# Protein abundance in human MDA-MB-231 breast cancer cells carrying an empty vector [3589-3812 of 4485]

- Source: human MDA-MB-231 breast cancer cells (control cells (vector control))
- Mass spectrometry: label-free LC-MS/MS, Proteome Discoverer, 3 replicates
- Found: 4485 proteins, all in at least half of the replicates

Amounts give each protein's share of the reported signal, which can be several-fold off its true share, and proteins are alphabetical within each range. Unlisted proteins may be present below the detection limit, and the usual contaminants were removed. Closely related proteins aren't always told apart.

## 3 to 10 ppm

| Symbol | Protein id | Protein name |
| --- | --- | --- |
| ABI2 | Q9NYB9 | Abl interactor 2 |
| ABRAXAS2 | Q15018 | BRISC complex subunit Abraxas 2 |
| ABT1 | Q9ULW3 | Activator of basal transcription 1 |
| ACAD8 | Q9UKU7 | Isobutyryl-CoA dehydrogenase, mitochondrial |
| ACOX1 | Q15067 | Peroxisomal acyl-coenzyme A oxidase 1 |
| ACTR1B | P42025 | Beta-centractin |
| ACYP2 | P14621 | Acylphosphatase-2 |
| ADAM15 | Q13444 | Disintegrin and metalloproteinase domain-containing protein 15 |
| AGAP3 | Q96P47 | Arf-GAP with GTPase, ANK repeat and PH domain-containing protein 3 |
| AHNAK2 | Q8IVF2 | Protein AHNAK2 |
| AK5 | Q9Y6K8 | Adenylate kinase isoenzyme 5 |
| AKT1S1 | Q96B36 | Proline-rich AKT1 substrate 1 |
| ANAPC5 | Q9UJX4 | Anaphase-promoting complex subunit 5 |
| ANKHD1 | Q8IWZ3 | Ankyrin repeat and KH domain-containing protein 1 |
| ARAP1 | Q96P48 | Arf-GAP with Rho-GAP domain, ANK repeat and PH domain-containing protein 1 |
| ARHGAP12 | Q8IWW6 | Rho GTPase-activating protein 12 |
| ARHGAP35 | Q9NRY4 | Rho GTPase-activating protein 35 |
| ARHGAP45 | Q92619 | Rho GTPase-activating protein 45 |
| ASH2L | Q9UBL3 | Set1/Ash2 histone methyltransferase complex subunit ASH2 |
| ASPSCR1 | Q9BZE9 | Tether containing UBX domain for GLUT4 |
| ATAD3B | Q5T9A4 | ATPase family AAA domain-containing protein 3B |
| ATP6V1D | Q9Y5K8 | V-type proton ATPase subunit D |
| ATXN3 | P54252 | Ataxin-3 |
| B4GALT1 | P15291 | Beta-1,4-galactosyltransferase 1 |
| BDH2 | Q9BUT1 | Dehydrogenase/reductase SDR family member 6 |
| BPHL | Q86WA6 | Serine hydrolase BPHL |
| BRAT1 | Q6PJG6 | Integrator complex assembly factor BRAT1 |
| C11orf54 | Q9H0W9 | Ester hydrolase C11orf54 |
| CAMK1D | Q8IU85 | Calcium/calmodulin-dependent protein kinase type 1D |
| CASP4 | P49662 | Caspase-4 |
| CCDC22 | O60826 | Coiled-coil domain-containing protein 22 |
| CCDC85C | A6NKD9 | Coiled-coil domain-containing protein 85C |
| CCN2 | P29279 | CCN family member 2 |
| CCZ1B | P86790 | Vacuolar fusion protein CCZ1 homolog B |
| CD81 | P60033 | CD81 antigen |
| CDK12 | Q9NYV4 | Cyclin-dependent kinase 12 |
| CDYL | Q9Y232 | Chromodomain Y-like protein |
| CHUK | O15111 | Inhibitor of nuclear factor kappa-B kinase subunit alpha |
| CIBAR1 | A1XBS5 | CBY1-interacting BAR domain-containing protein 1 |
| CLPTM1L | Q96KA5 | Lipid scramblase CLPTM1L |
| COL12A1 | Q99715 | Collagen alpha-1(XII) chain |
| COMMD4 | Q9H0A8 | COMM domain-containing protein 4 |
| COMMD7 | Q86VX2 | COMM domain-containing protein 7 |
| COPS7B | Q9H9Q2 | COP9 signalosome complex subunit 7b |
| COQ8A | Q8NI60 | Atypical kinase COQ8A, mitochondrial |
| CRIP2 | P52943 | Cysteine-rich protein 2 |
| CUSTOS | Q96C57 | Protein CUSTOS |
| CWC27 | Q6UX04 | Spliceosome-associated protein CWC27 homolog |
| CYBA | P13498 | Cytochrome b-245 light chain |
| CYBC1 | Q9BQA9 | Cytochrome b-245 chaperone 1 |
| DAB2IP | Q5VWQ8 | Disabled homolog 2-interacting protein |
| DCTN5 | Q9BTE1 | Dynactin subunit 5 |
| DDA1 | Q9BW61 | DET1- and DDB1-associated protein 1 |
| DDX39A | O00148 | ATP-dependent RNA helicase DDX39A |
| DDX49 | Q9Y6V7 | Probable ATP-dependent RNA helicase DDX49 |
| DDX55 | Q8NHQ9 | ATP-dependent RNA helicase DDX55 |
| DGLUCY | Q7Z3D6 | D-glutamate cyclase, mitochondrial |
| DIP2B | Q9P265 | Disco-interacting protein 2 homolog B |
| DMAP1 | Q9NPF5 | DNA methyltransferase 1-associated protein 1 |
| DSG2 | Q14126 | Desmoglein-2 |
| DTL | Q9NZJ0 | Denticleless protein homolog |
| DYSF | O75923 | Dysferlin |
| ENPP4 | Q9Y6X5 | Bis(5'-adenosyl)-triphosphatase ENPP4 |
| EPG5 | Q9HCE0 | Ectopic P granules protein 5 homolog |
| EPHB2 | P29323 | Ephrin type-B receptor 2 |
| ERCC3 | P19447 | General transcription and DNA repair factor IIH helicase/translocase subunit XPB |
| ERLEC1 | Q96DZ1 | Endoplasmic reticulum lectin 1 |
| ETS1 | P14921 | Protein C-ets-1 |
| F11R | Q9Y624 | Junctional adhesion molecule A |
| FAHD2A | Q96GK7 | Oxaloacetate tautomerase FAHD2A, mitochondrial |
| FAM111B | Q6SJ93 | Serine protease FAM111B |
| FAR1 | Q8WVX9 | Fatty acyl-CoA reductase 1 |
| FARP1 | Q9Y4F1 | FERM, ARHGEF and pleckstrin domain-containing protein 1 |
| FITM2 | Q8N6M3 | Acyl-coenzyme A diphosphatase FITM2 |
| FNBP1L | Q5T0N5 | Formin-binding protein 1-like |
| FZD7 | O75084 | Frizzled-7 |
| GATD1 | Q8NB37 | Glutamine amidotransferase-like class 1 domain-containing protein 1 |
| GCC2 | Q8IWJ2 | GRIP and coiled-coil domain-containing protein 2 |
| GLA | P06280 | Alpha-galactosidase A |
| GOLPH3 | Q9H4A6 | Golgi phosphoprotein 3 |
| GOLT1B | Q9Y3E0 | Vesicle transport protein GOT1B |
| GPD1L | Q8N335 | Glycerol-3-phosphate dehydrogenase 1-like protein |
| GTF2H1 | P32780 | General transcription factor IIH subunit 1 |
| GTF3C5 | Q9Y5Q8 | General transcription factor 3C polypeptide 5 |
| GUF1 | Q8N442 | Translation factor GUF1, mitochondrial |
| GXYLT1 | Q4G148 | Glucoside xylosyltransferase 1 |
| HLCS | P50747 | Biotin--protein ligase |
| HMGCL | P35914 | Hydroxymethylglutaryl-CoA lyase, mitochondrial |
| HPF1 | Q9NWY4 | Histone PARylation factor 1 |
| HSDL1 | Q3SXM5 | Inactive hydroxysteroid dehydrogenase-like protein 1 |
| IFRD1 | O00458 | Interferon-related developmental regulator 1 |
| IFT25 | Q9Y547 | Intraflagellar transport protein 25 homolog |
| IGFBP7 | Q16270 | Insulin-like growth factor-binding protein 7 |
| ING5 | Q8WYH8 | Inhibitor of growth protein 5 |
| INPP1 | P49441 | Inositol polyphosphate 1-phosphatase |
| IRF2BPL | Q9H1B7 | Probable E3 ubiquitin-protein ligase IRF2BPL |
| JMJD6 | Q6NYC1 | Bifunctional arginine demethylase and lysyl-hydroxylase JMJD6 |
| KCTD5 | Q9NXV2 | BTB/POZ domain-containing protein KCTD5 |
| KDELR1 | P24390 | ER lumen protein-retaining receptor 1 |
| LAMB3 | Q13751 | Laminin subunit beta-3 |
| LEMD3 | Q9Y2U8 | Inner nuclear membrane protein Man1 |
| MAP3K2 | Q9Y2U5 | Mitogen-activated protein kinase kinase kinase 2 |
| MAPK9 | P45984 | Mitogen-activated protein kinase 9 |
| MBNL2 | Q5VZF2 | Muscleblind-like protein 2 |
| MEAF6 | Q9HAF1 | Chromatin modification-related protein MEAF6 |
| MED14 | O60244 | Mediator of RNA polymerase II transcription subunit 14 |
| MEN1 | O00255 | Menin |
| MET | P08581 | Hepatocyte growth factor receptor |
| MGAT2 | Q10469 | Alpha-1,6-mannosyl-glycoprotein 2-beta-N-acetylglucosaminyltransferase |
| MIA2 | Q96PC5 | Melanoma inhibitory activity protein 2 |
| MID1 | O15344 | E3 ubiquitin-protein ligase Midline-1 |
| MLF2 | Q15773 | Myeloid leukemia factor 2 |
| MLLT1 | Q03111 | Protein ENL |
| MNAT1 | P51948 | CDK-activating kinase assembly factor MAT1 |
| MOB4 | Q9Y3A3 | MOB-like protein phocein |
| MRFAP1 | Q9Y605 | MORF4 family-associated protein 1 |
| MRPL54 | Q6P161 | Large ribosomal subunit protein mL54 |
| MRPS10 | P82664 | Small ribosomal subunit protein uS10m |
| MRPS33 | Q9Y291 | Small ribosomal subunit protein mS33 |
| MYO9B | Q13459 | Unconventional myosin-IXb |
| NAA20 | P61599 | N-alpha-acetyltransferase 20 |
| NFIC | P08651 | Nuclear factor 1 C-type |
| NGLY1 | Q96IV0 | Peptide-N(4)-(N-acetyl-beta-glucosaminyl)asparagine amidase |
| NOA1 | Q8NC60 | Nitric oxide-associated protein 1 |
| NOC4L | Q9BVI4 | Nucleolar complex protein 4 homolog |
| NOL8 | Q76FK4 | Nucleolar protein 8 |
| NT5DC2 | Q9H857 | 5'-nucleotidase domain-containing protein 2 |
| NTPCR | Q9BSD7 | Cancer-related nucleoside-triphosphatase |
| NUB1 | Q9Y5A7 | NEDD8 ultimate buster 1 |
| ORC4 | O43929 | Origin recognition complex subunit 4 |
| OS9 | Q13438 | Protein OS-9 |
| PANK3 | Q9H999 | Pantothenate kinase 3 |
| PARP2 | Q9UGN5 | Poly [ADP-ribose] polymerase 2 |
| PAXBP1 | Q9Y5B6 | PAX3- and PAX7-binding protein 1 |
| PBXIP1 | Q96AQ6 | Pre-B-cell leukemia transcription factor-interacting protein 1 |
| PDCD4 | Q53EL6 | Programmed cell death protein 4 |
| PDCL | Q13371 | Phosducin-like protein |
| PELP1 | Q8IZL8 | Proline-, glutamic acid- and leucine-rich protein 1 |
| PFDN4 | Q9NQP4 | Prefoldin subunit 4 |
| PHC2 | Q8IXK0 | Polyhomeotic-like protein 2 |
| PI4K2A | Q9BTU6 | Phosphatidylinositol 4-kinase type 2-alpha |
| PIAS4 | Q8N2W9 | E3 SUMO-protein ligase PIAS4 |
| PIH1D1 | Q9NWS0 | PIH1 domain-containing protein 1 |
| PIP4K2B | P78356 | Phosphatidylinositol 5-phosphate 4-kinase type-2 beta |
| PIR | O00625 | Pirin |
| PLEKHF2 | Q9H8W4 | Pleckstrin homology domain-containing family F member 2 |
| PLS1 | Q14651 | Plastin-1 |
| PLXNA1 | Q9UIW2 | Plexin-A1 |
| PNKP | Q96T60 | Bifunctional polynucleotide phosphatase/kinase |
| POLR2L | P62875 | DNA-directed RNA polymerases I, II, and III subunit RPABC5 |
| POLR3C | Q9BUI4 | DNA-directed RNA polymerase III subunit RPC3 |
| POP4 | O95707 | Ribonuclease P protein subunit p29 |
| PPFIBP2 | Q8ND30 | Liprin-beta-2 |
| PPP2R5C | Q13362 | Serine/threonine-protein phosphatase 2A 56 kDa regulatory subunit gamma isoform |
| PTRH2 | Q9Y3E5 | Peptidyl-tRNA hydrolase 2, mitochondrial |
| PUM2 | Q8TB72 | Pumilio homolog 2 |
| QTRT2 | Q9H974 | Queuine tRNA-ribosyltransferase accessory subunit 2 |
| RAB43 | Q86YS6 | Ras-related protein Rab-43 |
| RAB4A | P20338 | Ras-related protein Rab-4A |
| RAD54L2 | Q9Y4B4 | Helicase ARIP4 |
| RAMAC | Q9BTL3 | RNA guanine-N7 methyltransferase activating subunit |
| RCN3 | Q96D15 | Reticulocalbin-3 |
| RCSD1 | Q6JBY9 | CapZ-interacting protein |
| RMDN3 | Q96TC7 | Regulator of microtubule dynamics protein 3 |
| RPP14 | O95059 | Ribonuclease P protein subunit p14 |
| RPP40 | O75818 | Ribonuclease P protein subunit p40 |
| RPRD1A | Q96P16 | Regulation of nuclear pre-mRNA domain-containing protein 1A |
| RRAGC | Q9HB90 | Ras-related GTP-binding protein C |
| RXRB | P28702 | Retinoic acid receptor RXR-beta |
| SAP130 | Q9H0E3 | Histone deacetylase complex subunit SAP130 |
| SDF2 | Q99470 | Stromal cell-derived factor 2 |
| SEC61G | P60059 | Protein transport protein Sec61 subunit gamma |
| SENP3 | Q9H4L4 | Sentrin-specific protease 3 |
| SFXN2 | Q96NB2 | Sideroflexin-2 |
| SLC25A12 | O75746 | Electrogenic aspartate/glutamate antiporter SLC25A12, mitochondrial |
| SLC2A3 | P11169 | Solute carrier family 2, facilitated glucose transporter member 3 |
| SMAD3 | P84022 | Mothers against decapentaplegic homolog 3 |
| SMIM13 | P0DJ93 | Small integral membrane protein 13 |
| SNX15 | Q9NRS6 | Sorting nexin-15 |
| SNX8 | Q9Y5X2 | Sorting nexin-8 |
| SPINT2 | O43291 | Kunitz-type protease inhibitor 2 |
| SRFBP1 | Q8NEF9 | Serum response factor-binding protein 1 |
| SRPK2 | P78362 | SRSF protein kinase 2 |
| STRBP | Q96SI9 | Spermatid perinuclear RNA-binding protein |
| STRIP1 | Q5VSL9 | Striatin-interacting protein 1 |
| SUGP2 | Q8IX01 | SURP and G-patch domain-containing protein 2 |
| TAF7 | Q15545 | Transcription initiation factor TFIID subunit 7 |
| TBC1D5 | Q92609 | TBC1 domain family member 5 |
| TIMM29 | Q9BSF4 | Mitochondrial import inner membrane translocase subunit Tim29 |
| TIMM9 | Q9Y5J7 | Mitochondrial import inner membrane translocase subunit Tim9 |
| TMEM165 | Q9HC07 | Putative divalent cation/proton antiporter TMEM165 |
| TMEM87A | Q8NBN3 | Transmembrane protein 87A |
| TMEM97 | Q5BJF2 | Sigma intracellular receptor 2 |
| TP53BP2 | Q13625 | Apoptosis-stimulating of p53 protein 2 |
| TRADD | Q15628 | Tumor necrosis factor receptor type 1-associated DEATH domain protein |
| TRAPPC1 | Q9Y5R8 | Trafficking protein particle complex subunit 1 |
| TRIM21 | P19474 | E3 ubiquitin-protein ligase TRIM21 |
| TRIM47 | Q96LD4 | E3 ubiquitin-protein ligase TRIM47 |
| TSC2 | P49815 | Tuberin |
| TSPYL5 | Q86VY4 | Testis-specific Y-encoded-like protein 5 |
| TSR2 | Q969E8 | Pre-rRNA-processing protein TSR2 homolog |
| TTC9C | Q8N5M4 | Tetratricopeptide repeat protein 9C |
| UBE2A | P49459 | Ubiquitin-conjugating enzyme E2 A |
| UBE2Q1 | Q7Z7E8 | Ubiquitin-conjugating enzyme E2 Q1 |
| UCKL1 | Q9NWZ5 | Uridine-cytidine kinase-like 1 |
| UEVLD | Q8IX04 | Ubiquitin-conjugating enzyme E2 variant 3 |
| URB1 | O60287 | Nucleolar pre-ribosomal-associated protein 1 |
| USP19 | O94966 | Ubiquitin carboxyl-terminal hydrolase 19 |
| USP28 | Q96RU2 | Ubiquitin carboxyl-terminal hydrolase 28 |
| UTP14A | Q9BVJ6 | U3 small nucleolar RNA-associated protein 14 homolog A |
| VAV2 | P52735 | Guanine nucleotide exchange factor VAV2 |
| VIPAS39 | Q9H9C1 | Spermatogenesis-defective protein 39 homolog |
| VPS11 | Q9H270 | Vacuolar protein sorting-associated protein 11 homolog |
| VPS16 | Q9H269 | Vacuolar protein sorting-associated protein 16 homolog |
| WDR45B | Q5MNZ6 | WD repeat domain phosphoinositide-interacting protein 3 |
| WDR75 | Q8IWA0 | WD repeat-containing protein 75 |
| WDR89 | Q96FK6 | WD repeat-containing protein 89 |
| WIPF2 | Q8TF74 | WAS/WASL-interacting protein family member 2 |
| WIZ | O95785 | Protein Wiz |
| WWP1 | Q9H0M0 | NEDD4-like E3 ubiquitin-protein ligase WWP1 |
| XPO6 | Q96QU8 | Exportin-6 |
| YIF1B | Q5BJH7 | Protein YIF1B |
| ZGPAT | Q8N5A5 | Zinc finger CCCH-type with G patch domain-containing protein |
| ZNF148 | Q9UQR1 | Zinc finger protein 148 |